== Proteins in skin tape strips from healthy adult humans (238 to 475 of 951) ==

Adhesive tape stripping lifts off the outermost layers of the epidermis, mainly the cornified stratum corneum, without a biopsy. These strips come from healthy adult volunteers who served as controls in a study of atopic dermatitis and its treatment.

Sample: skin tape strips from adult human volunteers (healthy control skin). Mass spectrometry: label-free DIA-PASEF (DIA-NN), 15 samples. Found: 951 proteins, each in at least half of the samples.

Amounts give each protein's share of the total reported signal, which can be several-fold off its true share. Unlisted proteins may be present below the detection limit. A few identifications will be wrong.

symbol	description	abundance (%)	found_in
RNASE7	Ribonuclease 7	0.035	15/15
PITHD1	PITH domain-containing protein 1	0.035	14/15
HSPA5	Endoplasmic reticulum chaperone BiP	0.035	15/15
IDS	Iduronate 2-sulfatase	0.034	15/15
EEF2	Elongation factor 2	0.034	15/15
KRT16	Keratin, type I cytoskeletal 16	0.033	15/15
SNRPD3	Small nuclear ribonucleoprotein Sm D3	0.033	14/15
IDE	Insulin-degrading enzyme	0.033	15/15
PLA2G4E	Cytosolic phospholipase A2 epsilon	0.033	15/15
ANXA1	Annexin A1	0.033	15/15
PRDX2	Peroxiredoxin-2	0.033	15/15
VAT1	Synaptic vesicle membrane protein VAT-1 homolog	0.032	15/15
HARS1	Histidine--tRNA ligase, cytoplasmic	0.032	15/15
SERPINA1	Alpha-1-antitrypsin	0.032	15/15
TGM5	Protein-glutamine gamma-glutamyltransferase 5	0.032	14/15
LDHA	L-lactate dehydrogenase A chain	0.032	15/15
PLBD2	Putative phospholipase B-like 2	0.031	15/15
LHPP	Phospholysine phosphohistidine inorganic pyrophosphate phosphatase	0.031	15/15
GLA	Alpha-galactosidase A	0.031	15/15
IGHA1	Immunoglobulin heavy constant alpha 1	0.03	15/15
HSPE1	10 kDa heat shock protein, mitochondrial	0.03	15/15
KRT6A	Keratin, type II cytoskeletal 6A	0.03	15/15
DECR1	2,4-dienoyl-CoA reductase [(3E)-enoyl-CoA-producing], mitochondrial	0.03	15/15
KHSRP	Far upstream element-binding protein 2	0.03	12/15
SYNGR2	Synaptogyrin-2	0.03	15/15
LNPEP	Leucyl-cystinyl aminopeptidase	0.03	15/15
WDR91	WD repeat-containing protein 91	0.03	15/15
CTBS	Di-N-acetylchitobiase	0.03	15/15
PADI1	Protein-arginine deiminase type-1	0.03	15/15
SIAE	Sialate O-acetylesterase	0.029	15/15
EZR	Ezrin	0.028	15/15
SPRR2D	Small proline-rich protein 2D	0.028	15/15
LARS1	Leucine--tRNA ligase, cytoplasmic	0.028	8/15
PPIA	Peptidyl-prolyl cis-trans isomerase A	0.027	15/15
PLB1	Phospholipase B1, membrane-associated	0.027	15/15
SOD2	Superoxide dismutase [Mn], mitochondrial	0.026	14/15
KRT86	Keratin, type II cuticular Hb6	0.026	15/15
ABHD14B	Putative protein-lysine deacylase ABHD14B	0.026	15/15
ENO1	Alpha-enolase	0.025	15/15
S100P	Protein S100-P	0.025	14/15
MAN2B1	Lysosomal alpha-mannosidase	0.025	15/15
LIPN	Lipase member N	0.025	15/15
POF1B	Protein POF1B	0.025	15/15
GUSB	Beta-glucuronidase	0.025	15/15
LGALS3	Galectin-3	0.025	15/15
ANXA5	Annexin A5	0.025	15/15
PEPD	Xaa-Pro dipeptidase	0.025	15/15
IL37	Interleukin-37	0.024	15/15
APOE	Apolipoprotein E	0.024	15/15
NAAA	N-acylethanolamine-hydrolyzing acid amidase	0.024	15/15
HSPB1	Heat shock protein beta-1	0.024	15/15
PTGS1	Prostaglandin G/H synthase 1	0.024	15/15
RPN1	Dolichyl-diphosphooligosaccharide--protein glycosyltransferase subunit 1	0.024	15/15
KCTD5	BTB/POZ domain-containing protein KCTD5	0.024	15/15
CALML3	Calmodulin-like protein 3	0.023	14/15
IGKV3-15	Immunoglobulin kappa variable 3-15	0.023	15/15
PPL	Periplakin	0.023	15/15
NPEPPS	Puromycin-sensitive aminopeptidase	0.023	15/15
GCHFR	GTP cyclohydrolase 1 feedback regulatory protein	0.023	14/15
PRDX6	Peroxiredoxin-6	0.023	15/15
MUCL1	Mucin-like protein 1	0.023	14/15
S100A4	Protein S100-A4	0.023	14/15
TM9SF3	Transmembrane 9 superfamily member 3	0.022	15/15
FAH	Fumarylacetoacetase	0.022	15/15
TPP1	Tripeptidyl-peptidase 1	0.022	13/15
CERS3	Ceramide synthase 3	0.022	15/15
NPC2	NPC intracellular cholesterol transporter 2	0.022	15/15
USP15	Ubiquitin carboxyl-terminal hydrolase 15	0.022	14/15
VPS18	Vacuolar protein sorting-associated protein 18 homolog	0.022	15/15
S100A10	Protein S100-A10	0.022	14/15
MMP7	Matrilysin	0.022	15/15
SPTBN2	Spectrin beta chain, non-erythrocytic 2	0.021	15/15
AP2B1	AP-2 complex subunit beta	0.021	15/15
GNA15	Guanine nucleotide-binding protein subunit alpha-15	0.021	15/15
PKP3	Plakophilin-3	0.021	15/15
METAP2	Methionine aminopeptidase 2	0.021	14/15
VDAC1	Non-selective voltage-gated ion channel VDAC1	0.021	15/15
TMEM43	Transmembrane protein 43	0.021	15/15
RAB35	Ras-related protein Rab-35	0.021	15/15
TPM3	Tropomyosin alpha-3 chain	0.02	14/15
ANXA4	Annexin A4	0.02	15/15
CNP	2',3'-cyclic-nucleotide 3'-phosphodiesterase	0.02	15/15
TMED7	Transmembrane emp24 domain-containing protein 7	0.02	15/15
KRTDAP	Keratinocyte differentiation-associated protein	0.02	15/15
SMPD3	Sphingomyelin phosphodiesterase 3	0.02	15/15
RAB7A	Ras-related protein Rab-7a	0.02	15/15
DDX6	Probable ATP-dependent RNA helicase DDX6	0.02	15/15
CPQ	Carboxypeptidase Q	0.02	15/15
DAD1	Dolichyl-diphosphooligosaccharide--protein glycosyltransferase subunit DAD1	0.02	15/15
NKPD1	NTPase KAP family P-loop domain-containing protein 1	0.019	15/15
TPI1	Triosephosphate isomerase	0.019	15/15
DHRS11	Dehydrogenase/reductase SDR family member 11	0.019	15/15
GNPDA1	Glucosamine-6-phosphate deaminase 1	0.019	15/15
IGKV4-1	Immunoglobulin kappa variable 4-1	0.019	15/15
DPP4	Dipeptidyl peptidase 4	0.019	15/15
VDAC2	Non-selective voltage-gated ion channel VDAC2	0.019	15/15
LGALSL	Galectin-related protein	0.019	15/15
DDOST	Dolichyl-diphosphooligosaccharide--protein glycosyltransferase 48 kDa subunit	0.019	15/15
JCHAIN	Immunoglobulin J chain	0.019	12/15
PSMB8	Proteasome subunit beta type-8	0.019	15/15
LTF	Lactotransferrin	0.019	15/15
SLC25A5	ADP/ATP translocase 2	0.019	15/15
PURA	Transcriptional activator protein Pur-alpha	0.019	15/15
MELTF	Melanotransferrin	0.019	15/15
KRT3	Keratin, type II cytoskeletal 3	0.019	15/15
RNASET2	Ribonuclease T2	0.019	15/15
CYB5R2	NADH-cytochrome b5 reductase 2	0.018	14/15
VPS26A	Vacuolar protein sorting-associated protein 26A	0.018	14/15
SMPD1	Sphingomyelin phosphodiesterase	0.018	15/15
REXO2	Oligoribonuclease, mitochondrial	0.018	14/15
MIF	Macrophage migration inhibitory factor	0.018	15/15
MYDGF	Myeloid-derived growth factor	0.018	15/15
TM9SF4	Transmembrane 9 superfamily member 4	0.018	15/15
WDR75	WD repeat-containing protein 75	0.018	12/15
EEF1A1P5	Putative elongation factor 1-alpha-like 3	0.018	15/15
PURB	Transcriptional regulator protein Pur-beta	0.018	15/15
CPVL	Probable serine carboxypeptidase CPVL	0.018	15/15
NUDT16	U8 snoRNA-decapping enzyme	0.018	15/15
PSMB3	Proteasome subunit beta type-3	0.018	15/15
SYNGR1	Synaptogyrin-1	0.017	15/15
GNPDA2	Glucosamine-6-phosphate deaminase 2	0.017	15/15
CPE	Carboxypeptidase E	0.017	15/15
EPS8L1	Epidermal growth factor receptor kinase substrate 8-like protein 1	0.017	15/15
TREX2	Three prime repair exonuclease 2	0.017	15/15
MTAP	S-methyl-5'-thioadenosine phosphorylase	0.017	13/15
FRRS1	Ferric-chelate reductase 1	0.017	15/15
HPRT1	Hypoxanthine-guanine phosphoribosyltransferase	0.017	15/15
NIF3L1	NIF3-like protein 1	0.017	15/15
TECR	Very-long-chain enoyl-CoA reductase	0.017	13/15
SLPI	Antileukoproteinase	0.017	14/15
ABCA12	Glucosylceramide transporter ABCA12	0.017	15/15
LACRT	Extracellular glycoprotein lacritin	0.017	15/15
UFD1	Ubiquitin recognition factor in ER-associated degradation protein 1	0.016	15/15
TF	Serotransferrin	0.016	15/15
EHD1	EH domain-containing protein 1	0.016	15/15
SRI	Sorcin	0.016	15/15
MAN2B2	Epididymis-specific alpha-mannosidase	0.016	15/15
ESYT3	Extended synaptotagmin-3	0.016	14/15
GNB2	Guanine nucleotide-binding protein G(I)/G(S)/G(T) subunit beta-2	0.016	15/15
SNAP29	Synaptosomal-associated protein 29	0.016	15/15
PPP3CA	Protein phosphatase 3 catalytic subunit alpha	0.016	15/15
KRT79	Keratin, type II cytoskeletal 79	0.016	15/15
ERMP1	Endoplasmic reticulum metallopeptidase 1	0.016	15/15
EPHX3	Epoxide hydrolase 3	0.016	15/15
EPPK1	Epiplakin	0.015	15/15
RIDA	2-iminobutanoate/2-iminopropanoate deaminase	0.015	15/15
TMEM33	Transmembrane protein 33	0.015	15/15
PSMB9	Proteasome subunit beta type-9	0.015	15/15
EMC1	ER membrane protein complex subunit 1	0.015	14/15
WBP2	WW domain-binding protein 2	0.015	14/15
ANXA11	Annexin A11	0.015	15/15
TXNL4A	Thioredoxin-like protein 4A	0.015	13/15
DECR2	Peroxisomal 2,4-dienoyl-CoA reductase [(3E)-enoyl-CoA-producing]	0.015	14/15
IGKV3-20	Immunoglobulin kappa variable 3-20	0.015	15/15
ANXA8L1	Annexin A8-like protein 1	0.015	15/15
USP9X	Ubiquitin carboxyl-terminal hydrolase 9X	0.015	9/15
GDI2	Rab GDP dissociation inhibitor beta	0.015	14/15
ACP3	Prostatic acid phosphatase	0.014	15/15
RNASE6	Ribonuclease K6	0.014	12/15
CES4A	Carboxylesterase 4A	0.014	15/15
RAB14	Ras-related protein Rab-14	0.014	13/15
HSP90AB1	Heat shock protein HSP 90-beta	0.014	15/15
WDR77	Methylosome protein WDR77	0.014	15/15
AHNAK2	Protein AHNAK2	0.014	14/15
TINCR	Ubiquitin domain-containing protein TINCR	0.014	15/15
KRT74	Keratin, type II cytoskeletal 74	0.014	14/15
TLN1	Talin-1	0.014	15/15
ARF6	ADP-ribosylation factor 6	0.014	15/15
MEMO1	Protein MEMO1	0.014	14/15
DEFA1/DEFA3	Neutrophil defensin 1	0.013	14/15
GOT2	Aspartate aminotransferase, mitochondrial	0.013	15/15
VIM	Vimentin	0.013	14/15
AGO1	Protein argonaute-1	0.013	15/15
RPLP2	Large ribosomal subunit protein P2	0.013	10/15
KRT32	Keratin, type I cuticular Ha2	0.013	13/15
IGHV3-30/IGHV3-30-5	Immunoglobulin heavy variable 3-30	0.013	13/15
RAC1	Ras-related C3 botulinum toxin substrate 1	0.013	14/15
ACP1	Low molecular weight phosphotyrosine protein phosphatase	0.013	13/15
APOA1	Apolipoprotein A-I	0.013	15/15
LCN2	Neutrophil gelatinase-associated lipocalin	0.013	14/15
HEBP2	Heme-binding protein 2	0.013	14/15
CD55	Complement decay-accelerating factor	0.013	15/15
SDCBP2	Syntenin-2	0.013	15/15
TEAD1	Transcriptional enhancer factor TEF-1	0.013	15/15
RNF13	E3 ubiquitin-protein ligase RNF13	0.013	14/15
ACP7	Acid phosphatase type 7	0.013	15/15
ARSA	Arylsulfatase A	0.013	15/15
HSPA1A/HSPA1B	Heat shock 70 kDa protein 1A	0.013	15/15
ABRAXAS2	BRISC complex subunit Abraxas 2	0.012	15/15
LMNA	Prelamin-A/C	0.012	15/15
GALC	Galactocerebrosidase	0.012	15/15
PRDX3	Thioredoxin-dependent peroxide reductase, mitochondrial	0.012	15/15
CYSRT1	Cysteine-rich tail protein 1	0.012	13/15
AHCY	Adenosylhomocysteinase	0.012	15/15
SEC11A	Signal peptidase complex catalytic subunit SEC11A	0.012	15/15
HM13	Signal peptide peptidase	0.012	14/15
GSTO1	Glutathione S-transferase omega-1	0.012	14/15
PAFAH1B1	Platelet-activating factor acetylhydrolase IB subunit beta	0.012	14/15
SERPINB1	Leukocyte elastase inhibitor	0.012	15/15
TATDN1	Deoxyribonuclease TATDN1	0.012	14/15
HMOX1	Heme oxygenase 1	0.012	15/15
GART	Trifunctional purine biosynthetic protein adenosine-3	0.012	15/15
ALDOC	Fructose-bisphosphate aldolase C	0.012	15/15
HYI	Putative hydroxypyruvate isomerase	0.012	14/15
NAGLU	Alpha-N-acetylglucosaminidase	0.012	15/15
ARSF	Arylsulfatase F	0.012	15/15
GALNS	N-acetylgalactosamine-6-sulfatase	0.012	15/15
NPC1	NPC intracellular cholesterol transporter 1	0.011	15/15
SPPL2A	Signal peptide peptidase-like 2A	0.011	15/15
NMNAT1	Nicotinamide/nicotinic acid mononucleotide adenylyltransferase 1	0.011	15/15
RPIA	Ribose-5-phosphate isomerase	0.011	15/15
CKAP4	Cytoskeleton-associated protein 4	0.011	15/15
UBE2D3	Ubiquitin-conjugating enzyme E2 D3	0.011	11/15
IDUA	Alpha-L-iduronidase	0.011	13/15
KLK14	Kallikrein-14	0.011	15/15
ATP6AP2	Renin receptor	0.011	13/15
IGKV2-28/IGKV2D-28	Immunoglobulin kappa variable 2-28	0.011	15/15
FBP1	Fructose-1,6-bisphosphatase 1	0.011	14/15
HBA1	Hemoglobin subunit alpha	0.011	13/15
ACADVL	Very long-chain specific acyl-CoA dehydrogenase, mitochondrial	0.011	15/15
NIPSNAP3A	Protein NipSnap homolog 3A	0.011	15/15
RAB6A	Ras-related protein Rab-6A	0.011	15/15
ALDH3A2	Aldehyde dehydrogenase family 3 member A2	0.011	15/15
CFL1	Cofilin-1	0.011	13/15
ZG16B	Pancreatic adenocarcinoma up-regulated factor	0.011	14/15
SPRR2F	Small proline-rich protein 2F	0.011	12/15
VPS35	Vacuolar protein sorting-associated protein 35	0.011	13/15
CEACAM5	Cell adhesion molecule CEACAM5	0.011	15/15
PRDX4	Peroxiredoxin-4	0.01	15/15
WDR1	WD repeat-containing protein 1	0.01	10/15
DYNC1H1	Cytoplasmic dynein 1 heavy chain 1	0.01	13/15
RACK1	Small ribosomal subunit protein RACK1	0.01	14/15
ATP6V0D1	V-type proton ATPase subunit d 1	0.01	15/15
ELMOD1	ELMO domain-containing protein 1	0.01	11/15
ARF3/ARF1	ADP-ribosylation factor 3	0.01	15/15
ATP6AP1	V-type proton ATPase subunit S1	0.01	15/15
SF3A1	Splicing factor 3A subunit 1	0.01	15/15
ATP6V0A1	V-type proton ATPase 116 kDa subunit a 1	0.01	13/15